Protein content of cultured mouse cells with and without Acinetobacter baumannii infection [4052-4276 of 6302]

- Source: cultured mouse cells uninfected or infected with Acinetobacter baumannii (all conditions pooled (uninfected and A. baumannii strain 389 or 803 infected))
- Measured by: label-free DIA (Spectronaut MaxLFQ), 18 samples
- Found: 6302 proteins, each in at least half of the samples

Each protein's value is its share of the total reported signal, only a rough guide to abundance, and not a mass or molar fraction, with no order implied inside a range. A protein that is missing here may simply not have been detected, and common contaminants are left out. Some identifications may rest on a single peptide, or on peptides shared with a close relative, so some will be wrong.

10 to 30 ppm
gene	protein name
5730455P16Rik	Protein Njmu-R1
Aagab	Alpha- and gamma-adaptin-binding protein p34
Abl2	Tyrosine-protein kinase ABL2
Acad10	Acyl-CoA dehydrogenase family member 10
Acad11	Acyl-CoA dehydrogenase family member 11
Actr6	Actin-related protein 6
Adck1	AarF domain-containing protein kinase 1
Agtpbp1	Cytosolic carboxypeptidase 1
Ak6	Adenylate kinase isoenzyme 6
Akap1	A-kinase anchor protein 1, mitochondrial
Akap17b	A-kinase anchor protein 17B
Anapc7	Anaphase-promoting complex subunit 7
Ap1g2	AP-1 complex subunit gamma-like 2
Arsa	Arylsulfatase A
Atp6ap2	Renin receptor
Aven	Cell death regulator Aven
B4galt1	Beta-1,4-galactosyltransferase 1
B4galt5	Beta-1,4-galactosyltransferase 5
C1galt1	Glycoprotein-N-acetylgalactosamine 3-beta-galactosyltransferase 1
C3ar1	C3a anaphylatoxin chemotactic receptor
C9orf72	Guanine nucleotide exchange factor C9orf72 homolog
Cand2	Cullin-associated NEDD8-dissociated protein 2
Ccdc12	Coiled-coil domain-containing protein 12
Ccdc97	Coiled-coil domain-containing protein 97
Ccnb1	G2/mitotic-specific cyclin-B1
Cd28	T-cell-specific surface glycoprotein CD28
Cd47	Leukocyte surface antigen CD47
Cd81	CD81 antigen
Cdc40	Pre-mRNA-processing factor 17
Cdc42ep4	Cdc42 effector protein 4
Cdc42se2	CDC42 small effector protein 2
Cdipt	CDP-diacylglycerol--inositol 3-phosphatidyltransferase
Cdkal1	Threonylcarbamoyladenosine tRNA methylthiotransferase
Cers6	Ceramide synthase 6
Champ1	Chromosome alignment-maintaining phosphoprotein 1
Chd2	Chromodomain-helicase-DNA-binding protein 2
Chlsn	Cholesin
Cic	Protein capicua homolog
Cnnm3	Metal transporter CNNM3
Coa6	Cytochrome c oxidase assembly factor 6 homolog
Cog2	Conserved oligomeric Golgi complex subunit 2
Cog3	Conserved oligomeric Golgi complex subunit 3
Cog5	Conserved oligomeric Golgi complex subunit 5
Cog7	Conserved oligomeric Golgi complex subunit 7
Commd4	COMM domain-containing protein 4
Commd5	COMM domain-containing protein 5
Commd7	COMM domain-containing protein 7
Commd8	COMM domain-containing protein 8
Cox20	Cytochrome c oxidase assembly protein COX20, mitochondrial
Cyb5r4	Cytochrome b5 reductase 4
Cyp27a1	Sterol 26-hydroxylase, mitochondrial
Ddah2	Putative hydrolase DDAH2
Dennd6a	Protein DENND6A
Dgat1	Diacylglycerol O-acyltransferase 1
Dhrs13	Dehydrogenase/reductase SDR family member 13
Dnajb12	DnaJ homolog subfamily B member 12
Dnajc1	DnaJ homolog subfamily C member 1
Dnajc17	DnaJ homolog subfamily C member 17
Dnajc19	Mitochondrial import inner membrane translocase subunit TIM14
Dock1	Dedicator of cytokinesis protein 1
Eaf1	ELL-associated factor 1
Edem3	ER degradation-enhancing alpha-mannosidase-like protein 3
Eepd1	Endonuclease/exonuclease/phosphatase family domain-containing protein 1
Efr3a	Protein EFR3 homolog A
Eif1ad	Probable RNA-binding protein EIF1AD
Epm2aip1	EPM2A-interacting protein 1
Eral1	GTPase Era, mitochondrial
Exoc3	Exocyst complex component 3
Eya3	Protein phosphatase EYA3
Fastkd2	FAST kinase domain-containing protein 2, mitochondrial
Fdx2	Ferredoxin-2, mitochondrial
Fmc1	Protein FMC1 homolog
Fryl	FRY like transcription coactivator
Gcdh	Glutaryl-CoA dehydrogenase, mitochondrial
Gch1	GTP cyclohydrolase 1
Gfm2	Ribosome-releasing factor 2, mitochondrial
Gpr137b	Integral membrane protein GPR137B
Gpr89	Golgi pH regulator
Gtf2a1	Transcription initiation factor IIA subunit 1
Haus5	HAUS augmin-like complex subunit 5
Haus6	HAUS augmin-like complex, subunit 6
Ilvbl	2-hydroxyacyl-CoA lyase 2
Ints11	Integrator complex subunit 11
Ints14	Integrator complex subunit 14
Ints2	Integrator complex subunit 2
Ints9	Integrator complex subunit 9
Isca2	Iron-sulfur cluster assembly 2 homolog, mitochondrial
Iscu	Iron-sulfur cluster assembly enzyme ISCU
Itgal	Integrin alpha-L
Itprid2	Protein ITPRID2
Kifap3	Kinesin-associated protein 3
Kifbp	KIF-binding protein
Ktn1	Kinectin 1
Lemd3	Inner nuclear membrane protein Man1
Lmf2	Lipase maturation factor 2
Lonp2	Lon protease homolog 2, peroxisomal
Lrrc57	Leucine-rich repeat-containing protein 57
Lsr	Lipolysis-stimulated lipoprotein receptor
Lyplal1	Lysophospholipase-like protein 1
Lyrm4	LYR motif-containing protein 4
Mafb	Transcription factor MafB
Man1a2	Mannosyl-oligosaccharide 1,2-alpha-mannosidase IB
Maoa	Amine oxidase [flavin-containing] A
Mapkapk3	MAP kinase-activated protein kinase 3
Mcrs1	Microspherule protein 1
Med30	Mediator of RNA polymerase II transcription subunit 30
Mepce	7SK snRNA methylphosphate capping enzyme
Mis12	Protein MIS12 homolog
Mnat1	CDK-activating kinase assembly factor MAT1
Mrpl34	Large ribosomal subunit protein bL34m
Mrpl48	Large ribosomal subunit protein mL48
Mrps18a	Large ribosomal subunit protein mL66
Mtcl2	Microtubule cross-linking factor 2
Mtfr1l	Mitochondrial fission regulator 1-like
Mtmr12	Myotubularin-related protein 12
Mtr	Methionine synthase
Naa12	N-terminal amino-acid N(alpha)-acetyltransferase NatA
Nanp	N-acylneuraminate-9-phosphatase
Nbas	Neuroblastoma amplified sequence
Ndufaf1	Complex I intermediate-associated protein 30, mitochondrial
Ndufv3	NADH dehydrogenase [ubiquinone] flavoprotein 3, mitochondrial
Nenf	Neudesin
Nfatc2ip	NFATC2-interacting protein
Nfyc	Nuclear transcription factor Y subunit gamma
Nkiras2	NF-kappa-B inhibitor-interacting Ras-like protein 2
Nlrx1	NLR family member X1
Nubpl	Iron-sulfur cluster transfer protein NUBPL
Orc3	Origin recognition complex subunit 3
Oxr1	Oxidation resistance protein 1
P2rx7	P2X purinoceptor 7
Pald1	Paladin
Pam16	Mitochondrial import inner membrane translocase subunit TIM16
Parl	Presenilin-associated rhomboid-like protein, mitochondrial
Parp3	Protein mono-ADP-ribosyltransferase PARP3
Pcbd2	4a-hydroxytetrahydrobiopterin dehydratase
Pcyt1a	Choline-phosphate cytidylyltransferase A
Pde4a	3',5'-cyclic-AMP phosphodiesterase 4A
Pfkfb4	6-phosphofructo-2-kinase/fructose-2,6-bisphosphatase 4
Phkg2	Phosphorylase b kinase gamma catalytic chain, liver/testis isoform
Phpt1	14 kDa phosphohistidine phosphatase
Phyh	Phytanoyl-CoA dioxygenase, peroxisomal
Pi4ka	Phosphatidylinositol 4-kinase alpha
Pik3r2	Phosphatidylinositol 3-kinase regulatory subunit beta
Pik3r6	Phosphoinositide 3-kinase regulatory subunit 6
Pisd	Phosphatidylserine decarboxylase proenzyme, mitochondrial
Pitpnc1	Cytoplasmic phosphatidylinositol transfer protein 1
Pklr	Pyruvate kinase PKLR
Pogz	Pogo transposable element with ZNF domain
Polb	DNA polymerase beta
Polr2i	DNA-directed RNA polymerase II subunit RPB9
Pon2	Serum paraoxonase/arylesterase 2
Ppfia1	Ppfia1 protein
Ppif	Peptidyl-prolyl cis-trans isomerase F, mitochondrial
Ppm1f	Protein phosphatase 1F
Ppp3r1	Calcineurin subunit B type 1
Prcc	Papillary Renal Cell carcinoma (Translocation-associated)
Prcp	Lysosomal Pro-X carboxypeptidase
Psmd10	26S proteasome non-ATPase regulatory subunit 10
Psme4	Proteasome activator complex subunit 4
Pus7l	Pseudouridylate synthase PUS7L
Qsox2	Sulfhydryl oxidase 2
Rab13	Ras-related protein Rab-13
Rabl3	Rab-like protein 3
Raet1a	Retinoic acid early-inducible protein 1-alpha
Rai14	Ankycorbin
Rapgef1	Rap guanine nucleotide exchange factor (GEF) 1
Rapgef2	Rap guanine nucleotide exchange factor (GEF) 2
Rnf13	E3 ubiquitin-protein ligase RNF13
Rnf130	E3 ubiquitin-protein ligase RNF130
Rp2	Protein XRP2
Rufy3	RUN and FYVE domain containing 3
Sars2	Serine--tRNA ligase, mitochondrial
Sema4d	Semaphorin-4D
Sf3b5	Splicing factor 3B subunit 5
Sgk3	Serine/threonine-protein kinase Sgk3
Sh3kbp1	SH3 domain-containing kinase-binding protein 1
Slc17a5	Sialin
Slc25a17	Peroxisomal membrane protein PMP34
Slc25a32	Solute carrier family 25 member 32
Slc2a3	Solute carrier family 2, facilitated glucose transporter member 3
Slc7a6os	Probable RNA polymerase II nuclear localization protein SLC7A6OS
Snx7	Sorting nexin-7
Spns1	Protein spinster homolog 1
Spred2	Sprouty-related, EVH1 domain-containing protein 2
Spsb2	SPRY domain-containing SOCS box protein 2
Sra1	Steroid receptor RNA activator 1
Srek1	Splicing regulatory glutamine/lysine-rich protein 1
Stx5	Syntaxin-5
Supv3l1	ATP-dependent RNA helicase SUPV3L1, mitochondrial
Swi5	DNA repair protein SWI5 homolog
Syf2	Pre-mRNA-splicing factor SYF2
Synrg	Synergin gamma
Tada1	Transcriptional adapter 1
Tbc1d22a	TBC1 domain family member 22A
Tbce	Tubulin-specific chaperone E
Tbp	TATA-box-binding protein
Tdp1	Tyrosyl-DNA phosphodiesterase 1
Tent4b	Terminal nucleotidyltransferase 4B
Tep1	Telomerase protein component 1
Tex264	Testis-expressed protein 264 homolog
Tjap1	Tight junction-associated protein 1
Tmem126a	Transmembrane protein 126A
Tnpo2	Transportin-2
Tp53bp1	TP53-binding protein 1
Tp53rkb	EKC/KEOPS complex subunit Tp53rkb
Trappc6b	Trafficking protein particle complex subunit 6B
Tsen15	tRNA splicing endonuclease subunit 15
Tsr3	18S rRNA aminocarboxypropyltransferase
Txn2	Thioredoxin, mitochondrial
Ube2h	Ubiquitin-conjugating enzyme E2 H
Ube2o	(E3-independent) E2 ubiquitin-conjugating enzyme UBE2O
Ube3c	Ubiquitin-protein ligase E3C
Ubr7	Putative E3 ubiquitin-protein ligase UBR7
Uprt	Uracil phosphoribosyltransferase homolog
Usp34	Ubiquitin carboxyl-terminal hydrolase 34
Usp48	Ubiquitin carboxyl-terminal hydrolase 48
Utp23	rRNA-processing protein UTP23 homolog
Virma	Protein virilizer homolog
Vps33b	Vacuolar protein sorting-associated protein 33B
Vps37b	Vacuolar protein sorting-associated protein 37B
Wasl	Actin nucleation-promoting factor WASL
Wdr7	WD repeat-containing protein 7
Zdhhc13	Palmitoyltransferase ZDHHC13
Znhit2	Zinc finger HIT domain-containing protein 2
Zyg11b	Protein zyg-11 homolog B